# Spin1 – Spindlin-1 in Mus musculus [Q61142]

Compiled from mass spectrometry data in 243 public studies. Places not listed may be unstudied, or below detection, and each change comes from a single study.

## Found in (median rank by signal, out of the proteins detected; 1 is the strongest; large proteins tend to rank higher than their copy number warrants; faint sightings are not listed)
oocytes and preimplantation embryos: rank 10 of 2600 (1 study)
late 2-cell embryo: rank 34 of 5200 (2 studies, 26 to 41)
morula: rank 26 of 2400 (4 studies, 13 to 93)
late 1-cell embryo: rank 44 of 5200 (2 studies, 37 to 52)
4-cell embryo: rank 27 of 1700 (4 studies, 26 to 67)
2-cell embryo: rank 30 of 1800 (2 studies, 28 to 31)
8-cell embryo: rank 30 of 1900 (4 studies, 24 to 51)
mini-oocytes: rank 64 of 6000 (1 study)
1-cell embryo: rank 38 of 2000 (2 studies, 35 to 40)
full-grown oocytes: rank 51 of 3200 (2 studies, 47 to 55)
MII oocytes: rank 56 of 3800 (4 studies, 38 to 180)
metaphase II oocytes: rank 43 of 1600 (1 study)
oocytes: rank 60 of 2000 (9 studies, middle half 44 to 83)
germinal vesicle oocytes: rank 92 of 3800 (2 studies, 61 to 120)
blastocyst: rank 120 of 4200 (5 studies, 73 to 1800)
inhibitory forebrain neurons: rank 960 of 3800 (1 study)
embryo: rank 1400 of 5400 (2 studies, 44 to 2800)
cortical neurons (Mus musculus with West Nile virus): rank 1400 of 4800 (1 study)
forebrain excitatory neurons: rank 1400 of 4700 (1 study)
ovary: rank 1700 of 6900 (2 studies, 1200 to 2300)
induced regulatory T cells: rank 1400 of 3800 (1 study)
neuroblastoma tumor: rank 2100 of 8200 (2 studies, 1600 to 2600)
neural progenitor cells: rank 1900 of 6300 (1 study)
retinal progenitor cells: rank 1800 of 4700 (1 study)
cortical cultures: rank 1700 of 4200 (1 study)
fetal liver HSPCs: rank 1600 of 3800 (1 study)
somites: rank 2300 of 7500 (1 study)
anterior presomitic mesoderm: rank 2400 of 7500 (1 study)
neocortex: rank 2000 of 5100 (1 study)
B cells: rank 2200 of 6000 (3 studies, 2200 to 3500)
midbrain: rank 2000 of 5100 (1 study)
spleen B cells: rank 2200 of 5900 (2 studies, 2100 to 2300)
spermatocytes: rank 2400 of 7000 (1 study)
cortical cultures (Mus musculus with Human alphaherpesvirus 1): rank 1900 of 4100 (1 study)
posterior presomitic mesoderm: rank 2500 of 7400 (1 study)
embryonic cerebral cortex: rank 2300 of 6200 (2 studies, 1600 to 3000)
bone marrow pro/pre-B cells: rank 1900 of 4200 (1 study)
cortical neurons: rank 2300 of 5800 (6 studies, 1100 to 2700)
kidney glomerulus: rank 2900 of 8800 (1 study)
embryo head: rank 2700 of 7400 (1 study)
marginal zone B cells: rank 2200 of 4900 (1 study)
splenic marginal zone B cells: rank 2200 of 4900 (1 study)
Neuro-2a cells: rank 2700 of 6900 (3 studies, 2400 to 3900)
lung neutrophils: rank 2100 of 4200 (1 study)
embryonic stem cells: rank 2400 of 5100 (18 studies, middle half 2100 to 2600)
dentate gyrus granule cell layer: rank 2100 of 3700 (1 study)
head: rank 2600 of 5800 (1 study)
pluripotent stem cells: rank 2800 of 7000 (1 study)
peripheral nerve: rank 1900 of 2900 (1 study)
podocytes: rank 3000 of 7400 (1 study)
spermatogonia: rank 2700 of 5900 (2 studies, 2700 to 2800)
gastruloids: rank 2600 of 5000 (1 study)
lung tumor: rank 2500 of 4400 (1 study)
immortalized bone marrow-derived macrophages: rank 2700 of 5400 (2 studies, 1400 to 4100)
neural stem cells: rank 2900 of 6000 (2 studies, 2000 to 3700)
preMegE bone marrow progenitors: rank 2400 of 4200 (1 study)
naive CD8+ T cells: rank 2600 of 4700 (2 studies, 2200 to 3000)
MEF cells: rank 2700 of 5100 (1 study)
small intestine epithelium: rank 2700 of 4900 (1 study)
CGR8 cells: rank 3000 of 6000 (1 study)
muscle stem cells: rank 3000 of 5900 (2 studies, 2900 to 3100)
microglia: rank 3300 of 7000 (5 studies, 2700 to 5200)
leukemia stem cells: rank 3100 of 6100 (2 studies, 2000 to 4200)
activated B cells: rank 3500 of 7800 (2 studies, 2900 to 4100)
CD4+ T cells: rank 3400 of 7100 (7 studies, 2800 to 5000)
primary neurons: rank 3800 of 9200 (1 study)
thymus: rank 3600 of 7900 (2 studies, 3000 to 4200)
bone marrow monocytes: rank 2600 of 4100 (1 study)
CD8+ T cells: rank 3400 of 6700 (10 studies, middle half 2600 to 3800)
glomerular endothelial cells: rank 2700 of 4000 (1 study)
glomerulus: rank 3300 of 6300 (3 studies, 1500 to 3500)
cerebral cortex: rank 3400 of 6500 (4 studies, 840 to 4900)
mast cells: rank 3400 of 6600 (1 study)
testis: rank 4000 of 8900 (2 studies, 3700 to 4300)
MH22a cells: rank 3400 of 6300 (1 study)
mIMCD-3 cells: rank 3000 of 5100 (2 studies, 2700 to 3400)
blood progenitor cells: rank 3900 of 8300 (1 study)
NIH-3T3 cells: rank 3200 of 5500 (2 studies, 2700 to 3600)
lymph node T cells: rank 3600 of 7000 (1 study)
peritoneal macrophages: rank 3600 of 6800 (1 study)
hematopoietic progenitor cells: rank 3600 of 6600 (1 study)
bone marrow neutrophils: rank 2900 of 4200 (1 study)
heart left ventricle: rank 3200 of 5000 (1 study)
T cells: rank 3700 of 6800 (2 studies, 3100 to 4300)
glomeruli: rank 4500 of 9700 (1 study)
cardiac outflow tract: rank 3600 of 6200 (1 study)
Th2 cells: rank 3800 of 7200 (2 studies, 3500 to 4200)
splenic red pulp macrophages: rank 3700 of 6400 (1 study)
cerebellum: rank 3500 of 6000 (6 studies, 2000 to 4000)
primary myoblasts: rank 3500 of 6000 (1 study)
olfactory bulb: rank 3300 of 5200 (2 studies, 2500 to 4100)
striatum: rank 3700 of 6500 (2 studies, 2200 to 5200)
fibroblasts: rank 3700 of 6400 (2 studies, 2900 to 4400)
dorsal root ganglion: rank 4300 of 8800 (2 studies)
cytotoxic T cells: rank 3800 of 6600 (1 study)
liver sinusoidal endothelial cells: rank 3800 of 6500 (1 study)
γδT17 cells: rank 3600 of 6100 (1 study)
brain: rank 4000 of 6900 (13 studies, middle half 3800 to 4700)
BMA3.1A7 cells: rank 3600 of 5500 (1 study)
spinal cord macrophages: rank 4400 of 8400 (1 study)
Hepa 1-6 cells: rank 4300 of 7800 (1 study)
astrocytes: rank 4000 of 6800 (2 studies, 3800 to 4300)
lung: rank 4300 of 7700 (6 studies, 3100 to 5000)
Th17 cells: rank 3800 of 6000 (1 study)
C2C12 cells: rank 4200 of 7200 (1 study)
hippocampus: rank 4100 of 6900 (6 studies, 2600 to 4600)
kidney tubules: rank 3800 of 6100 (2 studies, 3800 to 3900)
hippocampal neurons: rank 4200 of 7300 (2 studies, 3100 to 5400)
blood myeloid cells: rank 3800 of 6000 (1 study)
frontal cortex: rank 3700 of 5400 (2 studies, 2800 to 4500)
kidney: rank 4500 of 8200 (3 studies, 2100 to 7100)
embryonic fibroblasts: rank 4200 of 6800 (11 studies, middle half 2800 to 4300)
hypothalamus: rank 4300 of 7100 (2 studies, 4100 to 4500)
brain endothelial cells: rank 4100 of 6400 (2 studies, 3200 to 5000)
lung fibroblasts: rank 4400 of 7100 (1 study)
retina: rank 4100 of 6100 (3 studies, 3800 to 4600)
BV-2 cells: rank 4500 of 7100 (2 studies, 4000 to 4900)
MutuDC cells: rank 4300 of 6400 (1 study)
bone marrow-derived macrophages: rank 4300 of 6500 (3 studies, 1500 to 5300)
hepatoma cells: rank 5000 of 8600 (1 study)
pancreatic cancer cells: rank 4600 of 7100 (1 study)
adipose tissue: rank 4500 of 6500 (1 study)
cultured microglia: rank 4700 of 7000 (1 study)
thoracic aorta: rank 5000 of 7900 (1 study)
liver: rank 5300 of 8700 (4 studies, 3100 to 7300)
IMG microglial cells: rank 5000 of 7700 (2 studies, 4900 to 5100)
colon: rank 5100 of 8200 (2 studies, 4800 to 5400)
spleen: rank 5100 of 8100 (5 studies, 2600 to 5600)
bone marrow inflammatory monocytes: rank 4700 of 6700 (1 study)
colon epithelial cells: rank 5200 of 7700 (1 study)

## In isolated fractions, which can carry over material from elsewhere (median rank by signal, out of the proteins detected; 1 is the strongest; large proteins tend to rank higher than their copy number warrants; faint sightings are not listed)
embryonic stem cells, chromatin: rank 520 of 4200 (3 studies, 350 to 900)
embryonic stem cells, acid-extracted histones: rank 350 of 1200 (1 study)
brain, pericentric heterochromatin: rank 590 of 2800 (1 study)
embryonic stem cells, nucleus: rank 1000 of 6700 (1 study)
brain, nucleus: rank 890 of 3100 (1 study)
early differentiated embryonic stem cells, chromatin: rank 1100 of 4200 (1 study)
C2C12 cells, nucleus: rank 1600 of 5800 (1 study)
brain microvessels, microvascular fragments: rank 2700 of 9100 (1 study)

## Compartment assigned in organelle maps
nucleus, non-chromatin: E14TG2a cells
nucleus, including nuclear pore complex: cortical neurons

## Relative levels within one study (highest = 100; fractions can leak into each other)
4-cell embryo 100, 8-cell embryo 100, 2-cell embryo 82, morula 76, down to blastocyst 17
4-cell embryo 100, late 2-cell embryo 91, morula 80, 8-cell embryo 70, down to blastocyst 23
microglia 100, BV-2 cells 23, cultured microglia 21
fractions of neural stem cells: nucleus 100, cytosol 20, whole 19

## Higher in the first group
immortalized mouse embryonic fibroblasts; Lonp1 siRNA knockdown vs non-targeting siRNA, both in Clpp knockout cells: quantified only in CLPP KO + LONP1 KD (n=3)
mouse embryonic stem cells (E14TG2a) differentiated towards epiblast-like cells; 24 h of epiblast-like cell induction vs untreated: 1.6x (n=4)
mouse E14Tg2a embryonic stem cells; CHIR99021 only (PD0325901 withdrawn) for 1 day vs 2iL: 1.7x (n=3)
mouse E14 embryonic stem cells; mTOR inhibitor (48 h) vs untreated: 1.6x (n=3)
kidney of mice with hepatocyte-specific Uox deletion and control mice; liver-specific Uox knockout vs control: 1.7x (n=6)
mouse NIH-3T3 fibroblasts; valinomycin with oleic acid vs valinomycin alone: quantified only in Valinomycin + oleic acid (n=3)
oocytes isolated from mouse ovaries; postnatal day 5 vs day 2: 18x (n=6)
oocytes isolated from mouse ovaries; postnatal day 15 vs day 10: 4x (n=6)
pancreas of mice; cerulein-induced acute pancreatitis vs sham: 1.9x (n=6)

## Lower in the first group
primary B cells from mouse lymph nodes, activated in culture; LPS + IL-4 stimulation vs naive: 2.5x (n=3)
CD19+ B cells sorted from lymph nodes of adult C57BL/6 mice; LPS and IL-4 (24 h) vs naive: 2.3x (n=3)
B cells purified from lymph nodes of adult C57BL/6 mice; anti-IgM (40 h) vs naive: 2.2x (n=3)
B cells purified from lymph nodes of adult C57BL/6 mice; anti-IgM + anti-CD40 (40 h) vs naive: 2.3x (n=3)
B cells purified from lymph nodes of adult C57BL/6 mice; anti-IgM + anti-CD40 + IL-4 (40 h) vs naive: 2.3x (n=3)
blastocysts from C57BL/6J female x PWK/PhJ male mice, cultured in vitro from 8-cell embryos vs full-grown oocytes of C57BL/6J female mice; blastocyst vs full-grown oocyte: 13x (n=2)
sorted CD45-intermediate B220-intermediate IgM-negative pro- and pre-B cell precursors from bone marrow of mice; leukemia with homozygous mutant IL7R vs control pro/pre-B cells: 1.9x (n=3)
brain of C57BL/6J mice; 4 weeks vs 1 week of age: 1.7x (n=9)
CD8+ T cells from wild-type mice; CD3/CD28 stimulation for 48 h vs not stimulated, Foxk1 knockout: 1.8x (n=4)
mouse embryonic fibroblasts and early iPSC colonies during reprogramming with Yamanaka factors; day 3 vs day 0 of reprogramming, CYLD-deficient: 1.6x (n=3)
immortalized mouse embryonic fibroblasts; Clpp knockout vs control, both with non-targeting siRNA: quantified only in control (n=3)
mouse Hepa1-6 hepatoma cells; 6-AN/Cys@ZIF-8 (24 h) vs untreated: 2x (n=4)
immortalized bone-marrow-derived macrophages from mice; transfected Kdo2-lipid A (1 ng/mL, 24 h) vs untreated: 3x (n=3)
immortalized bone-marrow-derived macrophages from mice; Pam3CSK4 priming then transfected Kdo2-lipid A vs untreated: 2x (n=3)
immortalized bone-marrow-derived macrophages from mice; Pam3CSK4 priming then transfected lipid IVa vs untreated: 1.8x (n=3)
kidney of C57BL/6J mice; 4 weeks vs 1 week of age: 2.9x (n=10)
mouse kidney medullary (KM) cells; ethanol vs untreated, in Bbs4 knockout cells: quantified only in Bbs4 KO untreated (n=3)
cultured primary mouse mast cells; IL-4 vs untreated: 1.8x (n=4)
cultured primary mouse mast cells; IgE and IL-4 vs untreated: 2.2x (n=4)
cultured primary mouse mast cells; IgE and IL-33 vs untreated: 1.7x (n=4)
cultured primary mouse mast cells; IL-4 and IL-33 vs untreated: 2.1x (n=4)
cultured primary mouse mast cells; IgE, IL-4 and IL-33 vs untreated: 2.8x (n=4)
oocyte-like cells (mini-oocytes) induced in culture from mouse embryonic stem cells vs fully grown oocytes collected from ovaries of mice; 4F mini-oocytes (day 21) vs in vivo fully grown oocytes: 2.3x (n=3)
oocyte-like cells (mini-oocytes) induced in culture from mouse embryonic stem cells vs fully grown oocytes collected from ovaries of mice; 8F mini-oocytes (day 21) vs in vivo fully grown oocytes: 2.1x (n=3)
primary myoblasts isolated from mouse gastrocnemius muscle and expanded in culture; ERK inhibitor (24 h) vs DMSO: quantified only in DMSO control (n=3)
sorted male germ cells from mouse testis; early diplotene vs late pachytene spermatocytes: quantified only in Late pachytene (n=3)

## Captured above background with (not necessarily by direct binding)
streptavidin pull-downs of EdU-labelled DNA-bound proteins from murine polyomavirus-infected C57 mouse embryonic fibroblasts; EdU pulse-chase (2 h) vs DMSO control with 2 h chase: quantified only in Chase EdU (n=5)
anti-HA pull-downs from mouse E14Tg2a embryonic stem cells; SPOCD1-HA pull-down vs empty cassette control: 24x (n=3)
anti-HA pull-downs from mouse E14Tg2a embryonic stem cells; SPOCD1-ΔTFIISM-HA pull-down vs empty cassette control: 29x (n=3)
anti-HA pull-downs from mouse E14Tg2a embryonic stem cells; SPOCD1-ΔSPOC-HA pull-down vs empty cassette control: 17x (n=3)
immunoprecipitates from E16.5 foetal testes of mice; anti-SPOCD1 IP vs control rabbit serum IP, wild-type testes: quantified only in SPOCD1 IP wild-type (n=3)
immunoprecipitates from E16.5 foetal testes of mice; anti-SPOCD1 IP from K464A mutant testes vs control rabbit serum IP: quantified only in SPOCD1 IP K464A (n=3)
immunoprecipitates from wild-type E16.5 foetal testes of mice; anti-TPR IP vs control rabbit serum IP: 2.5x (n=3)

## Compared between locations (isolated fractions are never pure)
Mus musculus; dentate gyrus granule cells vs CA pyramidal cells: 2.2x higher (n=2)
Mus musculus; dorsal spinal cord vs dorsal root ganglia: 2.4x lower (n=6)
mouse neural stem cells; nucleus vs whole cell input: 5.4x higher (n=4)
mouse neural stem cells; nucleus vs cytosol: 5.2x higher (n=4)
Mus musculus; podocytes vs endothelial cells: 2.4x lower (n=5)
Mus musculus; preCFU-E vs preMegE, both wild type: 2.1x lower (n=3)

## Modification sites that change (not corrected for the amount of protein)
S124 phosphorylation (Q61142): ULK1/ULK2 double knockout mouse embryonic fibroblasts; HBSS starvation (1 h) vs fed DMEM, in ULK1-re-expressing cells: 1.6x lower (n=5)
S196 phosphorylation (Q61142): hippocampus of adult male C57BL/6N mice; pilocarpine-induced status epilepticus vs mock treatment, both 4 h after, diazepam given to both: 1.4x higher (n=4)
S199 phosphorylation (Q61142): ULK1/ULK2 double knockout mouse embryonic fibroblasts; HBSS starvation (1 h) vs fed DMEM, in ULK1-re-expressing cells: 1.6x lower (n=5)
S199 phosphorylation (Q61142): hippocampus of adult male C57BL/6N mice; pilocarpine-induced status epilepticus vs mock treatment, both 4 h after, diazepam given to both: 1.5x higher (n=4)